== Myotubularin-related protein 5 (Sbf1) in Mus musculus ==

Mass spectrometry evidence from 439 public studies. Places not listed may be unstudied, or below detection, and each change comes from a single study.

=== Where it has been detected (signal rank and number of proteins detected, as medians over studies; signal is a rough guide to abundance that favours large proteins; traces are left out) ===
- thalamus | #390 of 8800 (1 study)
- prefrontal cortex | #480 of 5600 (4 studies, 220 to 580)
- corpus callosum | #560 of 5100 (2 studies, 460 to 660)
- activated CD4+ T cells | #620 of 4600 (2 studies, 410 to 840)
- frontal cortex | #680 of 5400 (2 studies, 340 to 1000)
- medial prefrontal cortex | #460 of 2400 (1 study)
- naive CD4+ T cells | #680 of 4200 (2 studies, 590 to 780)
- hippocampus | #760 of 4200 (41 studies, middle half 460 to 1100)
- circle of Willis | #770 of 4000 (1 study)
- dentate gyrus | #760 of 3800 (2 studies, 740 to 780)
- femur | #1000 of 6200 (1 study)
- brain | #930 of 5000 (42 studies, middle half 560 to 1300)
- cultured hippocampal neurons | #890 of 4400 (1 study)
- striatum | #960 of 5100 (9 studies, middle half 870 to 1200)
- cortex | #870 of 4200 (1 study)
- forearm bone | #1100 of 6400 (1 study)
- NCU10K cells | #860 of 3600 (1 study)
- pelvis | #1100 of 6100 (1 study)
- cerebral cortex | #1000 of 4500 (15 studies, middle half 710 to 1300)
- Th17 cells | #1300 of 6000 (1 study)
- cortical neurons (Mus musculus with West Nile virus) | #1100 of 4800 (1 study)
- hippocampal neurons | #1400 of 7300 (2 studies, 1200 to 1700)
- calvaria | #1100 of 4600 (1 study)
- midbrain | #1200 of 5100 (1 study)
- intestinal crypts | #1100 of 4100 (1 study)
- blood progenitor cells | #1600 of 8300 (1 study)
- forebrain | #1200 of 4700 (2 studies, 1100 to 1300)
- Th2 cells | #1600 of 7200 (2 studies, 1500 to 1600)
- cortical neurons | #1400 of 5500 (7 studies, 680 to 3400)
- NSC-34 cells | #1500 of 6300 (1 study)
- induced regulatory T cells | #1200 of 3800 (1 study)
- colon epithelial cells | #1700 of 6800 (3 studies, 1600 to 2600)
- hippocampal CA pyramidal cell layer | #1300 of 3800 (1 study)
- B cells | #1700 of 6800 (2 studies, 1200 to 2200)
- gastrocnemius muscle | #1300 of 3500 (2 studies, 250 to 2300)
- cortical astrocytes | #1700 of 6500 (1 study)
- olfactory bulb | #1300 of 3600 (3 studies, 980 to 1800)
- ventral tegmental area | #1200 of 3200 (1 study)
- mixed forebrain culture | #1300 of 3300 (1 study)
- ML-1 cells | #1800 of 7000 (1 study)
- Purkinje cells | #1100 of 2600 (1 study)
- MutuDC cells | #1800 of 6400 (1 study)
- hypothalamus | #1800 of 6200 (6 studies, 1100 to 2000)
- spleen B cells | #1800 of 5900 (2 studies, 1400 to 2200)
- naive CD8+ T cells | #1600 of 4700 (2 studies, 1400 to 1800)
- hippocampal slice culture | #980 of 1800 (1 study)
- nucleus accumbens | #1000 of 1900 (3 studies, 630 to 1100)
- lung fibroblasts | #2000 of 7100 (1 study)
- primary neurons | #2300 of 9200 (1 study)
- MEF cells | #1700 of 5100 (1 study)
- T cells | #2000 of 6100 (3 studies, 2000 to 2700)
- cerebellum | #1700 of 4500 (10 studies, middle half 1500 to 2200)
- embryo head | #2200 of 7400 (1 study)
- dentate gyrus granule cell layer | #1600 of 3700 (1 study)
- glomeruli | #2700 of 9700 (1 study)
- dorsal root ganglion | #2500 of 7900 (3 studies, 1600 to 2800)
- activated B cells | #2500 of 7800 (2 studies, 1700 to 3200)
- bone marrow inflammatory monocytes | #2300 of 6700 (1 study)
- N9 microglia | #2300 of 6300 (1 study)
- sciatic nerve | #2300 of 6400 (3 studies, 2200 to 3100)
- lung neutrophils | #1900 of 4200 (1 study)
- embryonic fibroblasts | #2400 of 6800 (13 studies, middle half 1900 to 3500)
- glomerulus | #2500 of 7400 (2 studies, 730 to 4300)
- fibroblasts | #2400 of 6400 (2 studies, 2200 to 2600)
- mast cells | #2400 of 6600 (1 study)
- cortical GFP-negative cells | #1900 of 3900 (2 studies, 600 to 3200)
- bone marrow neutrophils | #1900 of 4100 (2 studies, 1700 to 2200)
- subcutaneous adipose tissue | #2800 of 8700 (1 study)
- reticulocytes | #1600 of 2700 (1 study)
- motor cortex | #1400 of 2100 (1 study)
- mini-oocytes | #2400 of 6000 (1 study)
- neocortex | #2200 of 5100 (1 study)
- podocytes | #2600 of 7400 (1 study)
- C2C12 myotubes | #2200 of 5300 (2 studies, 2100 to 2300)
- CD4+ T cells | #2600 of 7100 (7 studies, 1200 to 3700)
- muscle | #1800 of 3500 (1 study)
- brainstem | #2200 of 5000 (2 studies, 1900 to 2500)
- liver endothelial cells | #2000 of 4100 (1 study)
- hepatocytes | #2600 of 7100 (2 studies, 2200 to 3000)
- pluripotent stem cells | #2600 of 7000 (1 study)
- osteoclasts | #1800 of 3400 (1 study)
- CD8+ T cells | #2600 of 6800 (10 studies, middle half 2200 to 3200)
- lymph node T cells | #2700 of 7000 (1 study)
- B16-F10 cells | #2800 of 7400 (1 study)
- spermatogonia | #2800 of 7300 (1 study)
- visceral adipose tissue | #3000 of 8700 (1 study)
- alveolar macrophages | #2100 of 4000 (1 study)
- cytotoxic T cells | #2700 of 6600 (5 studies, 2400 to 2800)
- bone marrow-derived macrophages | #2600 of 6300 (4 studies, 2100 to 3400)
- 3T3-L1 adipocytes | #1800 of 3000 (1 study)
- embryonic cerebral cortex | #2600 of 6200 (2 studies, 2200 to 3000)
- MH22a cells | #2600 of 6300 (1 study)
- liver sinusoidal endothelial cells | #2700 of 6500 (1 study)
- colon | #3000 of 8200 (4 studies, 2400 to 3800)
- diaphragm | #2600 of 6100 (1 study)
- skin fibroblasts | #2500 of 5400 (1 study)
- proximal colon | #2600 of 5900 (1 study)
- testis | #2700 of 6600 (6 studies, 920 to 5600)
- full-grown oocytes | #2200 of 4200 (1 study)
- NIH-3T3 cells | #2800 of 6800 (3 studies, 2300 to 3800)
- blood basophils | #2100 of 3700 (1 study)
- astrocytes | #2800 of 6800 (2 studies, 2100 to 3600)
- spleen | #2800 of 6600 (11 studies, middle half 2500 to 3400)
- spinal cord | #2000 of 3300 (4 studies, 590 to 2200)
- lung tumor | #2600 of 5500 (1 study)
- round spermatids | #2900 of 7000 (1 study)
- distal colon | #2700 of 6000 (1 study)
- ileum | #2700 of 6100 (1 study)
- bEnd.3 cells | #2600 of 5600 (1 study)
- kidney glomerulus | #3300 of 8800 (1 study)
- lung adenocarcinoma cells | #2600 of 5500 (1 study)
- pancreatic cancer cells | #3000 of 7100 (1 study)
- C2C12 cells | #2800 of 6100 (2 studies, 2100 to 3400)
- iKras PDAC cells | #2600 of 5100 (1 study)
- quadriceps muscle | #2300 of 4200 (2 studies, 2100 to 2600)
- natural killer cells | #2400 of 4600 (2 studies, 2000 to 2800)
- cortico-hippocampal neurons | #2200 of 3800 (1 study)
- lung | #2800 of 6300 (13 studies, middle half 2600 to 3600)
- pericytes | #2500 of 5000 (1 study)
- paw skin | #3000 of 6900 (2 studies, 2300 to 3700)
- brain endothelial cells | #2900 of 6400 (2 studies, 2800 to 3000)
- neural retina | #2900 of 6200 (2 studies, 2800 to 3000)
- spinal cord macrophages | #3400 of 8400 (1 study)
- colon (Mus musculus with Citrobacter rodentium) | #2600 of 4700 (1 study)
- liver | #2900 of 5700 (45 studies, middle half 2100 to 3500)
- spermatocytes | #3200 of 7000 (1 study)
- hippocampal graft (Homo sapiens with Mus musculus) | #3400 of 7600 (1 study)
- preCFU-E bone marrow progenitors | #2600 of 4400 (1 study)
- bone marrow | #3400 of 7600 (2 studies, 2500 to 4400)
- oocytes | #2400 of 3700 (3 studies, 1200 to 3200)
- primary myoblasts | #3100 of 6000 (1 study)
- AML cells | #3000 of 5600 (1 study)
- skeletal muscle | #2500 of 3800 (3 studies, 2200 to 3400)
- intestinal epithelial cells | #3500 of 7300 (1 study)
- heart left ventricle | #2900 of 5100 (2 studies, 2400 to 3400)
- heart | #2800 of 4900 (7 studies, 920 to 3800)
- thoracic aorta | #3600 of 7900 (1 study)
- preosteoclasts | #3100 of 5600 (1 study)
- Ba/F3 cells | #3000 of 5300 (2 studies, 2600 to 3400)
- preMegE bone marrow progenitors | #2700 of 4200 (1 study)
- γδT17 cells | #3200 of 6100 (1 study)
- embryonic stem cells | #3400 of 6800 (8 studies, middle half 3300 to 3800)
- MIN6 cells | #3800 of 8300 (1 study)
- thymus | #3700 of 7900 (2 studies, 3600 to 3900)
- ovary | #3200 of 5900 (1 study)
- inhibitory forebrain neurons | #2600 of 3800 (1 study)
- brown adipose tissue | #3300 of 6100 (3 studies, 2800 to 3900)
- nucleus pulposus | #2800 of 4300 (1 study)
- lineage-negative bone marrow cells | #2700 of 4000 (1 study)
- neural progenitor cells | #3400 of 6300 (1 study)
- bone marrow pro/pre-B cells | #2800 of 4200 (1 study)
- soleus muscle | #3100 of 5100 (2 studies, 2900 to 3300)
- large intestine | #3700 of 7300 (1 study)
- retina | #2900 of 4500 (7 studies, 850 to 4300)
- LLC cells | #3200 of 5500 (1 study)
- microglia | #3600 of 6700 (6 studies, 2400 to 4600)
- kidney | #3400 of 6000 (13 studies, middle half 1700 to 4100)
- forebrain excitatory neurons | #3000 of 4700 (1 study)
- B16 cells | #3300 of 5600 (1 study)
- gonadal adipose tissue | #3600 of 6400 (1 study)
- anterior presomitic mesoderm | #3900 of 7500 (1 study)
- somites | #3900 of 7500 (1 study)
- RAW264.7 cells | #3500 of 6200 (1 study)
- J774A.1 cells | #3500 of 5900 (1 study)
- tenocytes | #3500 of 6200 (1 study)
- activated splenocytes | #3200 of 5000 (1 study)
- muscle stem cells | #3800 of 6900 (1 study)
- BMA3.1A7 cells | #3400 of 5500 (1 study)
- pancreas | #3900 of 7000 (3 studies, 790 to 4500)
- peritoneal mast cells | #3200 of 4700 (1 study)
- spinal cord stem cell cultures | #3300 of 4900 (1 study)
- blood myeloid cells | #3700 of 6000 (1 study)
- macrophages | #3500 of 5500 (2 studies, 3300 to 3700)
- IMG microglial cells | #4200 of 7700 (2 studies, 4200 to 4300)
- BV-2 cells | #3800 of 6200 (3 studies, 3600 to 5200)
- CGR8 cells | #3800 of 6000 (1 study)
- E0771 cells | #3800 of 6000 (1 study)
- posterior presomitic mesoderm | #4200 of 7400 (1 study)
- gonadal white adipocytes | #4300 of 7600 (1 study)
- immortalized bone marrow-derived macrophages | #3700 of 5700 (2 studies, 3000 to 4400)
- subcutaneous white adipose tissue | #4100 of 7100 (2 studies, 3400 to 4900)
- cultured microglia | #4200 of 7000 (1 study)
- pancreatic islets | #4800 of 8500 (2 studies, 4300 to 5300)
- adipose tissue | #4300 of 6500 (1 study)
- colon epithelium (Mus musculus with Citrobacter rodentium) | #4200 of 6300 (1 study)
- LM3 cells | #4000 of 5800 (1 study)
- hematopoietic progenitor cells | #4400 of 6600 (1 study)
- kidney tubules | #4400 of 6600 (1 study)
- Hepa 1-6 cells | #4900 of 7800 (1 study)
- stomach | #4900 of 7700 (3 studies, 3100 to 5000)
- hepatoma cells | #5800 of 8600 (1 study)

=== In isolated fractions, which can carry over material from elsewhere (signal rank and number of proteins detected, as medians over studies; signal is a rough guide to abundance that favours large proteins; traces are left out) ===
- T-cell blasts, T-cell immunological synaptosomes | #84 of 3300 (1 study)
- brain, membranes | #170 of 3900 (3 studies, 150 to 1000)
- cerebral cortex, synaptoneurosomes | #260 of 8600 (1 study)
- hippocampus, FACS-sorted mossy fiber synaptosomes | #320 of 2400 (1 study)
- brain, synaptoneurosomes | #600 of 4300 (1 study)
- spinal cord, insoluble fraction | #630 of 3800 (1 study)
- cortical neurons, membranes | #470 of 1900 (1 study)
- brain, myelin | #450 of 1600 (1 study)
- brain, synaptic vesicles | #640 of 3100 (1 study)
- hippocampus, autophagic vesicles | #500 of 1800 (1 study)
- cerebral cortex, synaptosomes | #950 of 6400 (2 studies, 630 to 1300)
- striatum synaptosomes, synaptosomes | #600 of 2500 (1 study)
- synaptosomes | #720 of 3000 (1 study)
- hippocampus, synaptosomes | #990 of 5000 (3 studies, 620 to 1300)
- hippocampus, cytosol | #1400 of 7800 (1 study)
- striatum, synaptosomes | #1500 of 7800 (1 study)
- cortical neuron neurites, neurites | #1300 of 4500 (1 study)
- brain and spinal cord, myelin | #1300 of 4400 (1 study)
- bone marrow, cytoplasm | #1900 of 8000 (1 study)
- cerebral cortex, cytosol | #2000 of 8200 (1 study)
- C2C12 cells, cytoplasm | #1900 of 6900 (1 study)

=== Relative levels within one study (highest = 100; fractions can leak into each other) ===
- brain 100, kidney 28, liver 27
- brain 100, kidney 40, liver 39
- brain 100, heart 45, skeletal muscle 38, lung 32, down to small intestine 18
- fractions of 4T1 cells: large extracellular vesicles 100, small extracellular vesicles 79, blebbisomes 63, 2800 g pellet 51, down to motile vesicles 25

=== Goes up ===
- 4 weeks vs 1 week of age — brain of C57BL/6J mice — 1.7x (n=9)
- DSS colitis day 80 vs healthy — decellularized extracellular matrix of colon from mice — 1.6x (n=5)
- day 4 neutrophils vs day 0 progenitors, control cells — neutrophils differentiated from mouse Hoxb8 cells for 4 days vs mouse Hoxb8 cell-derived progenitors, before differentiation — 1.7x (n=3)
- long-acting glucagon analogue vs vehicle, chow diet — liver of mice — 2.2x (n=4)
- postnatal day 5 vs day 2 — oocytes isolated from mouse ovaries — 1.7x (n=6)
- zygotene vs leptotene spermatocytes — sorted male germ cells from mouse testis — 1.9x (n=3)

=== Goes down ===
- anti-CD40 + IL-4 (40 h) vs naive — B cells purified from lymph nodes of adult C57BL/6 mice — 1.6x (n=3)
- anti-IgM + anti-CD40 (40 h) vs naive — B cells purified from lymph nodes of adult C57BL/6 mice — 1.7x (n=3)
- anti-IgM + anti-CD40 + IL-4 (40 h) vs naive — B cells purified from lymph nodes of adult C57BL/6 mice — 1.7x (n=3)
- CD3/CD28 activation for 48 h vs non-stimulated, empty vector — primary CD4+ T cells from mice transduced with an empty vector — 1.7x (n=4)
- CD3/CD28 stimulation for 48 h vs not stimulated, Foxk1 knockout — CD8+ T cells from wild-type mice — 1.6x (n=4)
- Citrobacter rodentium infection (14 days) vs uninfected, in epithelial Dhps-deleted mice — isolated colonic epithelial cells of mice — 11x (n=3)
- CYLD-deficient vs wild-type, day 4 of reprogramming — mouse embryonic fibroblasts and early iPSC colonies during reprogramming with Yamanaka factors — 1.6x (n=3)
- 96 h vs 0 h — mouse embryonic stem cell-derived gastruloids — quantified only in 0 h (n=3)
- heterozygous Chchd10 mutant knock-in vs wild type — heart tissue of mice — 1.3x (n=4)

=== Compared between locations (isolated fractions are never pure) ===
- MoVes vs small EVs — extracellular vesicles from mouse 4T1 breast cancer cells — 2.8x lower (n=3)
- MoVes vs large EVs — extracellular vesicles from mouse 4T1 breast cancer cells — 4.6x lower (n=3)
- isolated brain endothelial cells vs full brain tissue — Mus musculus — 4.6x lower (n=4)
- cerebellum vs frontal cortex — Mus musculus — 1.8x lower (n=8)
- GFP-positive interneurons vs GFP-negative cells, both from sham mice — Mus musculus — 6.9x lower (n=6)
- kidney vs brain — Mus musculus — 3.6x lower (n=2)
- kidney vs brain — Mus musculus — 2.5x lower (n=2)
- kidney vs liver, ZT7 — Mus musculus nuclear extract — 2x lower (n=3)
- liver vs brain — Mus musculus — 3.7x lower (n=2)
- liver vs brain — Mus musculus — 2.6x lower (n=2)
- exosomes vs parental cell lysate — Mus musculus T-cell blasts — 1800x higher (n=3)
- TIS vs parental cell lysate — Mus musculus T-cell blasts — 680x higher (n=3)
- exosomes vs parental cell lysate — Mus musculus T-cell blasts — 8.8x higher (n=3)

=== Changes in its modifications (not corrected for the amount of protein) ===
- S1047 phosphorylation (Q6ZPE2): day 3 vs day 1 after plating, Erk1 R84H — mouse NIH3T3 cell clones stably expressing human Erk1 — 5.1x lower (n=3)
- S1047 phosphorylation (Q6ZPE2): BVD-523 vs no inhibitor, wild-type Erk1, day 3 — mouse NIH3T3 cell clones stably expressing human Erk1 — 2.6x lower (n=3)
- S1140 phosphorylation (Q6ZPE2): insulin stimulation vs no insulin, both untreated — 3T3-L1 adipocytes differentiated in culture from fibroblasts — 3.6x higher (n=4)
- S1141 phosphorylation (Q6ZPE2): insulin stimulation vs no insulin, both untreated — 3T3-L1 adipocytes differentiated in culture from fibroblasts — 5.5x lower (n=4)
- S1228 phosphorylation (Q6ZPE2): high KCl (56 mM, 5 min) vs low KCl (5.6 mM, 5 min) — cultured hippocampal neurons from mouse embryos (DIV21) — 1.6x lower (n=4)
- S20 phosphorylation (Q6ZPE2): pilocarpine-induced status epilepticus vs mock treatment, both 4 h after, diazepam given to both — hippocampus of adult male C57BL/6N mice — 1.4x higher (n=4)
- S20 phosphorylation (Q6ZPE2): compound 258 (2 h) vs vehicle (2 h) — muscle bundles of mice — 2.4x higher (n=5)
- T1033 phosphorylation (Q6ZPE2): Fgfr2 lacking exon 18 fused to Bicc1 vs full-length Fgfr2 fused to Bicc1 — mouse NMuMG mammary epithelial cells stably expressing the indicated construct — 2.5x higher (n=3)
- T1137 phosphorylation (Q6ZPE2): BCNU and auranofin (2 h) vs untreated, both without insulin — 3T3-L1 adipocytes differentiated in culture from fibroblasts — 1.7x higher (n=4)
- T1137 phosphorylation (Q6ZPE2): pilocarpine-induced status epilepticus vs mock treatment, both 4 h after, diazepam given to both — hippocampus of adult male C57BL/6N mice — 1.6x higher (n=4)
- T1819 phosphorylation (Q6ZPE2): pilocarpine-induced status epilepticus vs mock treatment, both 4 h after, diazepam given to both — hippocampus of adult male C57BL/6N mice — 1.4x higher (n=4)
- Y1751 phosphotyrosine (Q6ZPE2): Fgfr2 lacking exon 18 vs full-length Fgfr2 — mouse NMuMG mammary epithelial cells stably expressing the indicated construct — 2.4x higher (n=3)
- Y1764 phosphotyrosine (Q6ZPE2): Fgfr2 lacking exon 18 vs full-length Fgfr2 — mouse NMuMG mammary epithelial cells stably expressing the indicated construct — 2.7x higher (n=3)